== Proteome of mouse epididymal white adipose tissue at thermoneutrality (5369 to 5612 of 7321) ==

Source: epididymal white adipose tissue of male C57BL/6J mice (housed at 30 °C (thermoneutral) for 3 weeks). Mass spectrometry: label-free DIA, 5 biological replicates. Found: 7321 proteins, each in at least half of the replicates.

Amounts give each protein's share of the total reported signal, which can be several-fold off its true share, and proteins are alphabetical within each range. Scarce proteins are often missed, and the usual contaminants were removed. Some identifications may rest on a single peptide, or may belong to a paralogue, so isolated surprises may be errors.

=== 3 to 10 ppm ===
- Aasdhppt – L-aminoadipate-semialdehyde dehydrogenase-phosphopantetheinyl transferase [Q9CQF6]
- Abcc4 – ATP-binding cassette sub-family C member 4 [E9Q236]
- Abcd4 – Lysosomal cobalamin transporter ABCD4 [O89016]
- Adcy7/Adcy5 – Adenylate cyclase type 7 [P51829]
- Adgre1 – Adhesion G protein-coupled receptor E1 [Q61549]
- Aftph – Aftiphilin [Q80WT5]
- Airim – AFG2-interacting ribosome maturation factor [Q499E6]
- Alas1 – 5-aminolevulinate synthase, non-specific, mitochondrial [Q8VC19]
- Aldh1b1 – Aldehyde dehydrogenase X, mitochondrial [Q9CZS1]
- Alox12 – Polyunsaturated fatty acid lipoxygenase ALOX12 [P39655]
- Als2cl – ALS2 C-terminal-like protein [Q60I26]
- Ap4b1 – AP-4 complex subunit beta-1 [Q9WV76]
- Ap5b1 – AP-5 complex subunit beta-1 [Q3TAP4]
- Apbb2 – Amyloid beta precursor protein binding family B member 2 [Q9DBR4]
- Arfrp1 – ADP-ribosylation factor-related protein 1 [Q8BXL7]
- Arhgap35 – Rho GTPase-activating protein 35 [Q91YM2]
- Arhgef18 – Rho guanine nucleotide exchange factor 18 [Q6P9R4]
- Arl2bp – ADP-ribosylation factor-like protein 2-binding protein [Q9D385]
- Asf1a – Histone chaperone ASF1A [Q9CQE6]
- Atg9a – Autophagy-related protein 9A [Q68FE2]
- Atp6v0c – V-type proton ATPase 16 kDa proteolipid subunit c [P63082]
- Bdh2 – Dehydrogenase/reductase SDR family member 6 [Q8JZV9]
- Bet1 – BET1 homolog [O35623]
- Blk/Lyn – Tyrosine-protein kinase Blk [P16277]
- Bnip2 – BCL2/adenovirus E1B 19 kDa protein-interacting protein 2 [O54940]
- Bod1 – Biorientation of chromosomes in cell division protein 1 [Q5SQY2]
- Brd4 – Bromodomain-containing protein 4 [Q9ESU6]
- Bud31 – Protein BUD31 homolog [Q6PGH1]
- Capn7 – Calpain-7 [Q9R1S8]
- Carns1 – Carnosine synthase 1 [Q6ZPS2]
- Casp2 – Caspase-2 [P29594]
- Ccdc134 – Coiled-coil domain-containing protein 134 [Q8C7V8]
- Ccndbp1 – Cyclin-D1-binding protein 1 [Q3TVC7]
- Ccnk – Cyclin-K [O88874]
- Cd180 – CD180 antigen [Q62192]
- Cdh2 – Cadherin-2 [P15116]
- Cdk2 – Cyclin-dependent kinase 2 [P97377]
- Cdk5rap1 – Mitochondrial tRNA methylthiotransferase CDK5RAP1 [Q8BTW8]
- Cdk9 – Cyclin-dependent kinase 9 [Q99J95]
- Cgnl1 – Cingulin-like protein 1 [Q6AW69]
- Chchd7 – Coiled-coil-helix-coiled-coil-helix domain-containing protein 7 [Q8K2Q5]
- Chil3 – Chitinase-like protein 3 [O35744]
- Chmp1b2 – Charged multivesicular body protein 1B2 [Q9CQD4]
- Chmp7 – Charged multivesicular body protein 7 [Q8R1T1]
- Cib1 – Calcium and integrin-binding protein 1 [Q9Z0F4]
- Cmc1 – COX assembly mitochondrial protein homolog [Q9CPZ8]
- Coa5 – Cytochrome c oxidase assembly factor 5 [Q99M07]
- Coa6 – Cytochrome c oxidase assembly factor 6 homolog [Q8BGD8]
- Cox16 – Cytochrome c oxidase assembly protein COX16 homolog, mitochondrial [Q9CR63]
- Cox4i2 – Cytochrome c oxidase subunit 4 isoform 2, mitochondrial [Q91W29]
- Cpne8 – Copine-8 [Q9DC53]
- Crtc1 – CREB-regulated transcription coactivator 1 [Q68ED7]
- Cyp2a12 – Cytochrome P450 2A12 [P56593]
- Cyp2b10 – Cytochrome P450 2B10 [P12791]
- Dcun1d4/Dcun1d5 – DCN1-like protein 4 [Q8CCA0]
- Dennd1a – DENN domain-containing protein 1A [Q8K382]
- Dnajc17 – DnaJ homolog subfamily C member 17 [Q91WT4]
- Dpy19l1 – Protein C-mannosyl-transferase DPY19L1 [A6X919]
- Dpys – Dihydropyrimidinase [Q9EQF5]
- Dusp22 – Dual specificity protein phosphatase 22 [Q99N11]
- Dusp28 – Dual specificity phosphatase 28 [Q8BTR5]
- Dxo – Decapping and exoribonuclease protein [O70348]
- E2f4 – Transcription factor E2F4 [Q8R0K9]
- Ears2 – Nondiscriminating glutamyl-tRNA synthetase EARS2, mitochondrial [Q9CXJ1]
- Eef1a2 – Elongation factor 1-alpha 2 [P62631]
- Eeig2 – EEIG family member 2 [Q8BQS4]
- Epdr1 – Mammalian ependymin-related protein 1 [Q99M71]
- Ephb4 – Ephrin type-B receptor 4 [P54761]
- Esrra – Steroid hormone receptor ERR1 [O08580]
- Eva1b – Protein eva-1 homolog B [Q8K2Y3]
- Exosc10 – Exosome complex component 10 [P56960]
- Exosc2 – Exosome complex component RRP4 [Q8VBV3]
- Fabp2 – Fatty acid-binding protein, intestinal [P55050]
- Fam89b – Leucine repeat adapter protein 25 [Q9QUI1]
- Fbxl15 – F-box/LRR-repeat protein 15 [Q91W61]
- Fbxl4 – F-box/LRR-repeat protein 4 [Q8BH70]
- Fcgr1 – High affinity immunoglobulin gamma Fc receptor I [P26151]
- Ferry3 – FERRY endosomal RAB5 effector complex subunit 3 [Q91YN0]
- Fgl2 – Fibroleukin [P12804]
- Fhip1b – FHF complex subunit HOOK-interacting protein 1B [Q3U2I3]
- Fibp – Acidic fibroblast growth factor intracellular-binding protein [Q9JI19]
- Filip1l – Filamin A-interacting protein 1-like [Q6P6L0]
- Frk – Tyrosine-protein kinase FRK [Q922K9]
- Frmd4a – FERM domain-containing protein 4A [Q8BIE6]
- Fyttd1 – UAP56-interacting factor [Q91Z49]
- Gas7 – Growth arrest-specific protein 7 [Q60780]
- Gimap9 – GTPase IMAP family member 9 [G3X987]
- Gls2 – Glutaminase liver isoform, mitochondrial [Q571F8]
- Gnptg – N-acetylglucosamine-1-phosphotransferase subunit gamma [Q6S5C2]
- Grb14 – Growth factor receptor-bound protein 14 [Q9JLM9]
- Gsta2/Gsta1 – Glutathione S-transferase A2 [P10648]
- Gtf2e1 – General transcription factor IIE subunit 1 [Q9D0D5]
- Gtpbp4 – GTP-binding protein 4 [Q99ME9]
- Gtpbp8 – GTP-binding protein 8 [Q9CY28]
- Guf1 – Translation factor Guf1, mitochondrial [Q8C3X4]
- Hexim1 – Protein HEXIM1 [Q8R409]
- Hk3 – Hexokinase-3 [Q3TRM8]
- Idua – Alpha-L-iduronidase [P48441]
- Ift74 – Intraflagellar transport protein 74 homolog [Q8BKE9]
- Ighv3-6 – Ig heavy chain V region 3-6 [P18531]
- Ints7 – Integrator complex subunit 7 [Q7TQK1]
- Kctd10 – BTB/POZ domain-containing adapter for CUL3-mediated RhoA degradation protein 3 [Q922M3]
- Kif20b – Kinesin-like protein KIF20B [Q80WE4]
- Krit1 – Krev interaction trapped protein 1 [Q6S5J6]
- Larp4 – La-related protein 4 [Q8BWW4]
- Las1l – Ribosomal biogenesis protein LAS1L [A2BE28]
- Leo1 – RNA polymerase-associated protein LEO1 [Q5XJE5]
- Lrrc8c – Volume-regulated anion channel subunit LRRC8C [Q8R502]
- Ltbp3 – Latent-transforming growth factor beta-binding protein 3 [Q61810]
- Lyrm7 – Complex III assembly factor LYRM7 [Q9DA03]
- Map1a – Microtubule-associated protein 1A [Q9QYR6]
- Mcm3 – DNA replication licensing factor MCM3 [P25206]
- Med23 – Mediator of RNA polymerase II transcription subunit 23 [Q80YQ2]
- Mfap1a/Mfap1b – Microfibrillar-associated protein 1A [C0HKD8]
- Mfsd1 – Lysosomal dipeptide transporter MFSD1 [Q9DC37]
- Mink1 – Misshapen-like kinase 1 [Q9JM52]
- Mlx – Max-like protein X [O08609]
- Mmp2 – 72 kDa type IV collagenase [P33434]
- Mpeg1 – Macrophage-expressed gene 1 protein [A1L314]
- Mrpl2 – Large ribosomal subunit protein uL2m [Q9D773]
- Mrpl23 – Large ribosomal subunit protein uL23m [O35972]
- Mrps15 – Small ribosomal subunit protein uS15m [Q9DC71]
- Msr1 – Macrophage scavenger receptor types I and II [P30204]
- Mst1 – Hepatocyte growth factor-like protein [P26928]
- Mstn – Growth/differentiation factor 8 [O08689]
- Mtg1 – Mitochondrial ribosome-associated GTPase 1 [Q8R2R6]
- Mtmr4 – Phosphatidylinositol-3,5-bisphosphate 3-phosphatase MTMR4 [Q91XS1]
- Myd88 – Myeloid differentiation primary response protein MyD88 [P22366]
- Myef2 – Myelin expression factor 2 [Q8C854]
- Naa38 – N-alpha-acetyltransferase 38, NatC auxiliary subunit [Q9D2U5]
- Nacc2 – Nucleus accumbens-associated protein 2 [Q9DCM7]
- Nanp – N-acylneuraminate-9-phosphatase [Q9CPT3]
- Ndc1 – Nucleoporin NDC1 [Q8VCB1]
- Ndufaf6 – NADH dehydrogenase (ubiquinone) complex I, assembly factor 6 [A2AIL4]
- Nr2f2 – COUP transcription factor 2 [P43135]
- Nrf1 – Nuclear respiratory factor 1 [Q9WU00]
- Ntmt1 – N-terminal Xaa-Pro-Lys N-methyltransferase 1 [Q8R2U4]
- Nup35 – Nucleoporin NUP35 [Q8R4R6]
- Oard1 – ADP-ribose glycohydrolase OARD1 [Q8R5F3]
- Oas1a – 2'-5'-oligoadenylate synthase 1A [P11928]
- Olfml3 – Olfactomedin-like protein 3 [Q8BK62]
- Osmr – Oncostatin-M-specific receptor subunit beta [O70458]
- Pank1/Pank3 – Pantothenate kinase 1 [Q8K4K6]
- Pcyox1l – Prenylcysteine oxidase 1-like [Q8C7K6]
- Pds5a – Sister chromatid cohesion protein PDS5 homolog A [Q6A026]
- Pdzk1 – Na(+)/H(+) exchange regulatory cofactor NHE-RF3 [Q9JIL4]
- Pgpep1 – Pyroglutamyl-peptidase 1 [Q9ESW8]
- Phka1 – Phosphorylase b kinase regulatory subunit alpha, skeletal muscle isoform [P18826]
- Phkg2 – Phosphorylase b kinase gamma catalytic chain, liver/testis isoform [Q9DB30]
- Pigr – Polymeric immunoglobulin receptor [O70570]
- Pigu – GPI-anchor transamidase component PIGU [Q8K358]
- Pik3c2a – Phosphatidylinositol 4-phosphate 3-kinase C2 domain-containing subunit alpha [Q61194]
- Pik3cd/Pik3cb – Phosphatidylinositol 4,5-bisphosphate 3-kinase catalytic subunit delta isoform [O35904]
- Pikfyve – 1-phosphatidylinositol 3-phosphate 5-kinase [Q9Z1T6]
- Pitpnm2 – Membrane-associated phosphatidylinositol transfer protein 2 [Q6ZPQ6]
- Pla2r1 – Secretory phospholipase A2 receptor [Q62028]
- Plekhg5 – Pleckstrin homology domain-containing family G member 5 [Q66T02]
- Plpp1 – Phospholipid phosphatase 1 [Q61469]
- Polr2i – DNA-directed RNA polymerase II subunit RPB9 [P60898]
- Polr2j – DNA-directed RNA polymerase II subunit RPB11 [O08740]
- Ppil2 – RING-type E3 ubiquitin-protein ligase PPIL2 [Q9D787]
- Pptc7 – Protein phosphatase PTC7 homolog [Q6NVE9]
- Prkag2 – 5'-AMP-activated protein kinase subunit gamma-2 [Q91WG5]
- Prrg3 – Transmembrane gamma-carboxyglutamic acid protein 3 [Q6PAQ9]
- Ptk7 – Inactive tyrosine-protein kinase 7 [Q8BKG3]
- Ptprq – Phosphatidylinositol phosphatase PTPRQ [P0C5E4]
- Pyurf – Protein preY, mitochondrial [Q9D1C3]
- Rab27a – Ras-related protein Rab-27A [Q9ERI2]
- Rab28 – Ras-related protein Rab-28 [Q99KL7]
- Rab43 – Ras-related protein Rab-43 [Q8CG50]
- Rabl3 – Rab-like protein 3 [Q9D4V7]
- Rbm10 – RNA-binding protein 10 [Q99KG3]
- Rdh13 – Retinol dehydrogenase 13 [Q8CEE7]
- Reps2 – RalBP1-associated Eps domain-containing protein 2 [Q80XA6]
- Rhd – Blood group Rh(D) polypeptide [Q8CF94]
- Rilpl1 – RILP-like protein 1 [Q9JJC6]
- Ripk2 – Receptor-interacting serine/threonine-protein kinase 2 [P58801]
- Rmc1 – Regulator of MON1-CCZ1 complex [Q8VC42]
- Rmnd5a – E3 ubiquitin-protein ligase RMND5A [Q80YQ8]
- Rnase4 – Ribonuclease 4 [Q9JJH1]
- Rnf214 – RING finger protein 214 [Q8BFU3]
- Rnf7 – RING-box protein 2 [Q9WTZ1]
- Rrm1 – Ribonucleoside-diphosphate reductase large subunit [P07742]
- Scaf4 – SR-related and CTD-associated factor 4 [Q7TSH6]
- Scaf8/Scaf4 – SR-related and CTD-associated factor 8 [Q6DID3]
- Sdcbp – Syntenin-1 [O08992]
- Sec14l1 – SEC14-like protein 1 [A8Y5H7]
- Selenoh – Selenoprotein H [Q3UQA7]
- Selenos – Selenoprotein S [Q9BCZ4]
- Sfrp1 – Secreted frizzled-related protein 1 [Q8C4U3]
- Skap2 – Src kinase-associated phosphoprotein 2 [Q3UND0]
- Slc25a15 – Mitochondrial ornithine transporter 1 [Q9WVD5]
- Slc25a32 – Solute carrier family 25 member 32 [Q8BMG8]
- Slc30a1 – Proton-coupled zinc antiporter SLC30A1 [Q60738]
- Slc30a7 – Zinc transporter 7 [Q9JKN1]
- Slc35f6 – Solute carrier family 35 member F6 [Q8VE96]
- Slc6a6/Slc6a2/Slc6a13 – Sodium- and chloride-dependent taurine transporter [O35316]
- Smarca4/Smarca2 – SWI/SNF-related matrix-associated actin-dependent regulator of chromatin subfamily A member 4 [Q3TKT4]
- Smarcd1/Smarcd2 – SWI/SNF-related matrix-associated actin-dependent regulator of chromatin subfamily D member 1 [Q61466]
- Snw1 – SNW domain-containing protein 1 [Q9CSN1]
- Sowahc – Ankyrin repeat domain-containing protein SOWAHC [Q8C0J6]
- Sqle – Squalene monooxygenase [P52019]
- Srek1 – Splicing regulatory glutamine/lysine-rich protein 1 [Q8BZX4]
- Ssbp3 – Single-stranded DNA-binding protein 3 [Q9D032]
- Stbd1 – Starch-binding domain-containing protein 1 [Q8C7E7]
- Sting1 – Stimulator of interferon genes protein [Q3TBT3]
- Stk10 – Serine/threonine-protein kinase 10 [O55098]
- Stk11ip – Serine/threonine-protein kinase 11-interacting protein [Q3TAA7]
- Sugp1 – SURP and G-patch domain-containing protein 1 [Q8CH02]
- Synpo – Synaptopodin [Q8CC35]
- Syp – Synaptophysin [Q62277]
- Tacc2 – Transforming acidic coiled-coil-containing protein 2 [Q9JJG0]
- Tarbp2 – RISC-loading complex subunit TARBP2 [P97473]
- Tbc1d1 – TBC1 domain family member 1 [Q60949]
- Tbc1d10a – TBC1 domain family member 10A [P58802]
- Tbc1d2b – TBC1 domain family member 2B [Q3U0J8]
- Tbl3 – Transducin beta-like protein 3 [Q8C4J7]
- Tead1 – Transcriptional enhancer factor TEF-1 [P30051]
- Tek – Angiopoietin-1 receptor [Q02858]
- Thada – tRNA (32-2'-O)-methyltransferase regulator THADA [A8C756]
- Timm8b – Mitochondrial import inner membrane translocase subunit Tim8 B [P62077]
- Tlr9 – Toll-like receptor 9 [Q9EQU3]
- Tm2d3 – TM2 domain-containing protein 3 [Q8BJ83]
- Tmem115 – Transmembrane protein 115 [Q9WUH1]
- Tmem259 – Membralin [Q8CIV2]
- Tmem59 – Transmembrane protein 59 [Q9QY73]
- Trim33 – E3 ubiquitin-protein ligase TRIM33 [Q99PP7]
- Trmt1 – tRNA (guanine(26)-N(2))-dimethyltransferase [Q3TX08]
- Trpv2 – Transient receptor potential cation channel subfamily V member 2 [Q9WTR1]
- Tstd3 – Thiosulfate sulfurtransferase/rhodanese-like domain-containing protein 3 [Q9D0B5]
- Ttc27 – Tetratricopeptide repeat protein 27 [Q8CD92]
- Ttc9c – Tetratricopeptide repeat protein 9C [Q810A3]
- Tysnd1 – Peroxisomal leader peptide-processing protease [Q9DBA6]
- U2surp – U2 snRNP-associated SURP motif-containing protein [Q6NV83]
- Ubr3 – E3 ubiquitin-protein ligase UBR3 [Q5U430]
- Ucp3 – Putative mitochondrial transporter UCP3 [P56501]
- Upf2 – Regulator of nonsense transcripts 2 [A2AT37]
- Upp1 – Uridine phosphorylase 1 [P52624]
- Vamp5 – Vesicle-associated membrane protein 5 [Q9Z2P8]
- Vav2 – Guanine nucleotide exchange factor VAV2 [Q60992]
- Wdfy3 – WD repeat and FYVE domain-containing protein 3 [Q6VNB8]
- Zap70/Syk – Tyrosine-protein kinase ZAP-70 [P43404]
- Zc3h14 – Zinc finger CCCH domain-containing protein 14 [Q8BJ05]
- Zmat2 – Zinc finger matrin-type protein 2 [Q9CPW7]